**Drosophila melanogaster eIF3g1 (Eukaryotic translation initiation factor 3 subunit G-1)**

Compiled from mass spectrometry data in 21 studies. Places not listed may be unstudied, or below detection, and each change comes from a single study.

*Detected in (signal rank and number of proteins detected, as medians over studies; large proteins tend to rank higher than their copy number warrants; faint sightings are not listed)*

- S2 cells | no. 330 of 1400 (1 study)
- S2 cells (Drosophila melanogaster with Cricket paralysis virus) | no. 350 of 1400 (1 study)
- larva | no. 850 of 5100 (2 studies, 680 to 1000)
- S2R+ cells | no. 920 of 4200 (1 study)
- embryo | no. 590 of 1600 (1 study)
- whole body | no. 840 of 3100 (3 studies, 600 to 1600)
- midgut | no. 770 of 2400 (1 study)
- male accessory gland | no. 610 of 1500 (1 study)
- preblastoderm embryo extract | no. 900 of 2500 (1 study)
- prepupa | no. 1600 of 6900 (1 study)
- flight muscle | no. 1000 of 2200 (1 study)
- head | no. 1600 of 4600 (4 studies, 550 to 2500)
- female reproductive tract | no. 990 of 1700 (1 study)
- testis | no. 2100 of 5700 (1 study)

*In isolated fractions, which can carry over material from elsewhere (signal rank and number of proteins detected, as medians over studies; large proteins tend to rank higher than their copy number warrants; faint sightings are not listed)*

- ovarian somatic cells, chromatin | no. 140 of 690 (1 study)
- embryo, nucleus | no. 370 of 3600 (1 study)
- L2-4 cells, chromatin | no. 360 of 3400 (1 study)
- L2-4 cells, membranes | no. 500 of 3900 (1 study)
- L2-4 cells, final pellet | no. 500 of 3300 (1 study)
- L2-4 cells, cytoplasm | no. 560 of 3300 (1 study)
- L2-4 cells, soluble nuclear extract | no. 680 of 3800 (1 study)
- S2 cells, lipid droplets | no. 760 of 4100 (1 study)

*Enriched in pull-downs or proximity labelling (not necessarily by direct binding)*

- cytosolic V5-TurboID vs lacZ without TurboID [NeutrAvidin pull-downs of biotinylated proteins from fat body of Drosophila melanogaster larvae 6 h after wing imaginal disc ablation]: 8.9-fold (n=3)
- cytosolic V5-TurboID vs lacZ without TurboID [NeutrAvidin pull-downs of biotinylated proteins from fat body of Drosophila melanogaster larvae 0 h after wing imaginal disc ablation]: 7.4-fold (n=3)
- cytosolic V5-TurboID vs lacZ without TurboID [NeutrAvidin pull-downs of biotinylated proteins from fat body of non-ablated Drosophila melanogaster larvae, sampled at the 0 h time point]: 9.7-fold (n=3)